**UQCRFS1, Cytochrome b-c1 complex subunit Rieske, mitochondrial in Gallus gallus [Q5ZLR5]**

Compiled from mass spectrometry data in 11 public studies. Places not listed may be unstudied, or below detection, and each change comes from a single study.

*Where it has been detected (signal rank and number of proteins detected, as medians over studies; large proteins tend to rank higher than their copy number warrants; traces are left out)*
liver; no. 270 of 3300 (2 studies, 210 to 330)
breast muscle; no. 300 of 1300 (1 study)
brain; no. 790 of 6300 (1 study)
midbrain; no. 1100 of 5800 (1 study)
skeletal muscle; no. 500 of 1000 (1 study)
DT40 cells; no. 1300 of 5100 (2 studies, 1200 to 1300)
bursa of Fabricius (Gallus gallus with Reticuloendotheliosis virus); no. 1900 of 5600 (1 study)
DF-1 cells; no. 1600 of 2800 (1 study)

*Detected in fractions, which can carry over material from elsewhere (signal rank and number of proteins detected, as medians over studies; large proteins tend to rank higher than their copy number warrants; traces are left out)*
pectoralis major muscle, sarcoplasmic reticulum; no. 200 of 1700 (1 study)

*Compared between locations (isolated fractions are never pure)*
migrasomes (trypsin) vs cell body — Gallus gallus embryo cells — 3.1× higher (n=2)